**FAHFA 18:0_18:0;O**

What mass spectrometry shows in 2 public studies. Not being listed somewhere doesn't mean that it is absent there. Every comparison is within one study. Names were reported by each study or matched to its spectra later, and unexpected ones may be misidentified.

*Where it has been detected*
whole body (Haemonchus contortus)	1 study
intestinal lumen (Homo sapiens)	1 study
stool (Homo sapiens)	1 study